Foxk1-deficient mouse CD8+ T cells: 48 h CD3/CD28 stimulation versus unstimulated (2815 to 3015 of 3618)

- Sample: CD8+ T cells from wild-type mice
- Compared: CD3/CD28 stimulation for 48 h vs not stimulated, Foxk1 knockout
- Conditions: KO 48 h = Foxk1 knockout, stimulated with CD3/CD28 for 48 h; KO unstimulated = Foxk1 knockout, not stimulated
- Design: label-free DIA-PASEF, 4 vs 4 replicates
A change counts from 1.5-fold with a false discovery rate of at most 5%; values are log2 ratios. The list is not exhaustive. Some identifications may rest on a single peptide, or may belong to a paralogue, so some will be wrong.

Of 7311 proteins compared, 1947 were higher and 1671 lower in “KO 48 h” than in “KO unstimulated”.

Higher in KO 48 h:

| Symbol | Log2 ratio | Replicates agreeing |
| --- | --- | --- |
| Nabp1 | +0.8 | 4/4 |
| Psmd2 | +0.8 | 4/4 |
| Aarsd1 | +0.8 | 4/4 |
| Ccdc86 | +0.8 | 4/4 |
| Eral1 | +0.8 | 4/4 |
| Wdr6 | +0.8 | 4/4 |
| Sigmar1 | +0.8 | 4/4 |
| Wdr12 | +0.8 | 4/4 |
| Sap30 | +0.8 | 4/4 |
| Map3k5 | +0.8 | 4/4 |
| Mrps2 | +0.8 | 4/4 |
| Rubcn | +0.8 | 4/4 |
| Zc3h15 | +0.8 | 4/4 |
| Gpank1 | +0.8 | 4/4 |
| Il4r | +0.8 | 4/4 |
| Maco1 | +0.8 | 4/4 |
| Kpna6 | +0.8 | 4/4 |
| Hbs1l | +0.8 | 4/4 |
| Mthfd1 | +0.8 | 4/4 |
| Wdr77 | +0.8 | 4/4 |
| Ccdc59 | +0.8 | 4/4 |
| Vgll4 | +0.8 | 4/4 |
| Mrps22 | +0.8 | 4/4 |
| Klhl9 | +0.8 | 4/4 |
| Zfand3 | +0.8 | 4/4 |
| Dnajb12 | +0.8 | 4/4 |
| Pum3 | +0.8 | 4/4 |
| Mga | +0.8 | 4/4 |
| Dap3 | +0.8 | 4/4 |
| Rpl11 | +0.8 | 4/4 |
| Galk1 | +0.8 | 4/4 |
| Mtg1 | +0.8 | 4/4 |
| Sac3d1 | +0.8 | 4/4 |
| Eif2s1 | +0.8 | 4/4 |
| Serbp1 | +0.8 | 4/4 |
| Rps14 | +0.8 | 4/4 |
| Txnl1 | +0.8 | 4/4 |
| Anapc4 | +0.8 | 4/4 |
| Cab39 | +0.8 | 4/4 |
| Lnpk | +0.8 | 4/4 |
| Nasp | +0.8 | 4/4 |
| Snapc3 | +0.8 | 4/4 |
| Rps10 | +0.8 | 4/4 |
| Ptrh1 | +0.8 | 3/3 |
| Zfp36 | +0.8 | 4/4 |
| Ercc6 | +0.8 | 4/4 |
| Rnaseh2c | +0.8 | 4/4 |
| Atxn2l | +0.8 | 4/4 |
| Cdca7l | +0.8 | 4/4 |
| Polr3h | +0.8 | 4/4 |
| Asb3 | +0.8 | 4/4 |
| Bop1 | +0.8 | 4/4 |
| Nsd1 | +0.8 | 4/4 |
| Atg13 | +0.8 | 4/4 |
| Nsun5 | +0.8 | 4/4 |
| Wbp4 | +0.8 | 4/4 |
| Mospd2 | +0.8 | 4/4 |
| Tgif2 | +0.8 | 4/4 |
| Ppic | +0.8 | 4/4 |
| Cox11 | +0.8 | 4/4 |
| Eef1d | +0.8 | 4/4 |
| Fsaf1 | +0.8 | 4/4 |
| Mrpl16 | +0.8 | 4/4 |
| Ccdc167 | +0.8 | 4/4 |
| Impact | +0.8 | 4/4 |
| Elp2 | +0.8 | 4/4 |
| Eya3 | +0.8 | 4/4 |
| Tmc8 | +0.8 | 4/4 |
| Uqcc1 | +0.8 | 4/4 |
| Ppa1 | +0.8 | 4/4 |
| Ube2j2 | +0.8 | 4/4 |
| Mettl18 | +0.8 | 4/4 |
| Mmgt1 | +0.8 | 4/4 |
| Eif4h | +0.8 | 4/4 |
| Lman1 | +0.8 | 4/4 |
| Sumf2 | +0.8 | 4/4 |
| Dnaja1 | +0.8 | 4/4 |
| Klhdc3 | +0.8 | 4/4 |
| Rpl3 | +0.8 | 4/4 |
| Agpat4 | +0.8 | 4/4 |
| Cnnm3 | +0.8 | 4/4 |
| Eif4a1 | +0.8 | 4/4 |
| Dcaf13 | +0.8 | 4/4 |
| Ptcd1 | +0.8 | 4/4 |
| Phf10 | +0.8 | 4/4 |
| Mrpl9 | +0.8 | 4/4 |
| Rpl34 | +0.8 | 4/4 |
| Bach2 | +0.8 | 4/4 |
| Rnaseh2b | +0.8 | 4/4 |
| Ndufaf7 | +0.8 | 4/4 |
| Nemf | +0.8 | 4/4 |
| Mrpl13 | +0.8 | 4/4 |
| Mtmr14 | +0.8 | 4/4 |
| Mrto4 | +0.8 | 4/4 |
| Rpl28 | +0.8 | 4/4 |
| Tnks2 | +0.8 | 2/2 |
| Cib1 | +0.8 | 4/4 |
| Comt | +0.8 | 4/4 |
| Gnl3 | +0.8 | 4/4 |
| Aptx | +0.8 | 4/4 |

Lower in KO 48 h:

| Gene | Log2 ratio | Replicates agreeing |
| --- | --- | --- |
| Gripap1 | -0.8 | 4/4 |
| Dnajc8 | -0.8 | 4/4 |
| Rps6ka1 | -0.8 | 4/4 |
| Nans | -0.8 | 4/4 |
| Gimap8 | -0.8 | 4/4 |
| Ggact | -0.8 | 4/4 |
| Tulp3 | -0.8 | 4/4 |
| Apeh | -0.8 | 4/4 |
| Slc66a3 | -0.8 | 3/3 |
| Unkl | -0.8 | 4/4 |
| Msi2 | -0.8 | 4/4 |
| Acap2 | -0.8 | 4/4 |
| Yipf3 | -0.8 | 4/4 |
| Prdm2 | -0.8 | 4/4 |
| Mtmr12 | -0.8 | 4/4 |
| Sarnp | -0.8 | 4/4 |
| Capza2 | -0.8 | 4/4 |
| Hibch | -0.8 | 4/4 |
| Sema4b | -0.8 | 3/3 |
| Uqcrc1 | -0.8 | 4/4 |
| Hacd3 | -0.8 | 4/4 |
| Decr1 | -0.8 | 4/4 |
| Ppp1r8 | -0.8 | 4/4 |
| Enpp4 | -0.8 | 4/4 |
| Otub1 | -0.8 | 4/4 |
| Letm1 | -0.8 | 4/4 |
| Hmgb3 | -0.8 | 4/4 |
| Rad21 | -0.8 | 4/4 |
| Srsf4 | -0.8 | 4/4 |
| Znf787 | -0.8 | 4/4 |
| Rab5c | -0.8 | 4/4 |
| Klc3 | -0.8 | 4/4 |
| Hscb | -0.8 | 4/4 |
| Rbm10 | -0.8 | 4/4 |
| Mapk6 | -0.8 | 4/4 |
| Cyrib | -0.8 | 4/4 |
| Cep97 | -0.8 | 4/4 |
| Xpa | -0.8 | 4/4 |
| Cept1 | -0.8 | 4/4 |
| Pdcd6 | -0.8 | 4/4 |
| Fbxo22 | -0.8 | 4/4 |
| Rngtt | -0.8 | 4/4 |
| Arhgap12 | -0.8 | 4/4 |
| Eefsec | -0.8 | 4/4 |
| Rnh1 | -0.8 | 4/4 |
| Lsm8 | -0.8 | 4/4 |
| Pdlim7 | -0.8 | 4/4 |
| Dcaf11 | -0.8 | 4/4 |
| Pip4k2b | -0.8 | 4/4 |
| Letmd1 | -0.8 | 4/4 |
| Ttf1 | -0.8 | 4/4 |
| Srsf2 | -0.8 | 4/4 |
| Ddx59 | -0.8 | 4/4 |
| Gid8 | -0.8 | 4/4 |
| Taf3 | -0.8 | 4/4 |
| Nudt16l1 | -0.8 | 4/4 |
| Fra10ac1 | -0.8 | 4/4 |
| Wdr89 | -0.8 | 4/4 |
| Hmgn2 | -0.8 | 4/4 |
| Dennd4c | -0.8 | 4/4 |
| Sod2 | -0.8 | 4/4 |
| Dgkz | -0.8 | 4/4 |
| Pds5b | -0.8 | 4/4 |
| Lcp1 | -0.8 | 4/4 |
| Cenpv | -0.8 | 4/4 |
| Tmx1 | -0.8 | 4/4 |
| Rhoa | -0.7 | 4/4 |
| Lnpep | -0.7 | 4/4 |
| Vrk1 | -0.7 | 4/4 |
| Ndufa5 | -0.7 | 4/4 |
| Faah | -0.7 | 4/4 |
| Pxk | -0.7 | 4/4 |
| Yy1 | -0.7 | 4/4 |
| Hmox1 | -0.7 | 4/4 |
| Isoc1 | -0.7 | 4/4 |
| Rbm8a | -0.7 | 4/4 |
| Fchsd1 | -0.7 | 4/4 |
| Ywhaz | -0.7 | 4/4 |
| Dpm1 | -0.7 | 4/4 |
| Mtco1 | -0.7 | 4/4 |
| Ufl1 | -0.7 | 4/4 |
| RtcA | -0.7 | 4/4 |
| Pigo | -0.7 | 4/4 |
| Nek9 | -0.7 | 4/4 |
| Slc35c1 | -0.7 | 4/4 |
| Arl2bp | -0.7 | 4/4 |
| Galnt2 | -0.7 | 4/4 |
| Stat2 | -0.7 | 4/4 |
| Ssbp4 | -0.7 | 3/3 |
| Pdpr | -0.7 | 4/4 |
| Rasal1 | -0.7 | 4/4 |
| Trerf1 | -0.7 | 4/4 |
| Mpi | -0.7 | 4/4 |
| Nck1 | -0.7 | 4/4 |
| Hace1 | -0.7 | 4/4 |
| Cyb5a | -0.7 | 4/4 |
| Gmeb1 | -0.7 | 4/4 |
| Cd3d | -0.7 | 4/4 |
| Ap1b1 | -0.7 | 4/4 |
| Pym1 | -0.7 | 4/4 |
| Krit1 | -0.7 | 4/4 |